# rplS, Large ribosomal subunit protein bL19, Vibrio cholerae

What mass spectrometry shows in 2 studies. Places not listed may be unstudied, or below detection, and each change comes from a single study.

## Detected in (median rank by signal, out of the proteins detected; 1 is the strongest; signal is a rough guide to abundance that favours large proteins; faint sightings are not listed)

• cultured cells | no. 150 of 2200 (1 study)

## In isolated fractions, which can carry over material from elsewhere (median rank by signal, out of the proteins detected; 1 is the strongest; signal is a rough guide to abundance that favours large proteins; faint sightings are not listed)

• cultured cells, membranes | no. 260 of 1700 (1 study)

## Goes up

• luxO and hapR double knockout vs luxO knockout [Vibrio cholerae cells]: 1.6-fold (n=4)

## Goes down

• rpoN knockout vs wild type [Vibrio cholerae cells]: 1.5-fold (n=4)
• luxO knockout vs wild type [Vibrio cholerae cells]: 1.5-fold (n=4)